hcp (Hydroxylamine reductase), Bacteroides thetaiotaomicron

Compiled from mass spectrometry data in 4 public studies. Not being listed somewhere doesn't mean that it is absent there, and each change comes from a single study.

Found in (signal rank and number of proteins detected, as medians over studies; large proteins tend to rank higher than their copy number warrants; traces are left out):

- cultured cells | no. 780 of 1900 (4 studies, 480 to 1300)
- cultured cells (Bacteroides thetaiotaomicron with Agathobacter rectalis) | no. 950 of 2000 (1 study)

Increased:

- soy protein vs glucose as sole carbon source, in Bacteroides thetaiotaomicron VPI-5482 cultures in minimal medium: 1.6× (n=3)
- BT1221 (G6PDH) deletion vs wild type, in whole cells of Bacteroides thetaiotaomicron VPI-5482: 8.2× (n=6)
- rokA (glucokinase) deletion vs wild type, in whole cells of Bacteroides thetaiotaomicron VPI-5482: 7.9× (n=5)
- rokA deletion in ppGpp0 background vs ppGpp0 alone, in whole cells of Bacteroides thetaiotaomicron VPI-5482: 3.9× (n=6)

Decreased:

- ppGpp0 in rokA deletion vs rokA deletion alone, in whole cells of Bacteroides thetaiotaomicron VPI-5482: 2.3× (n=5)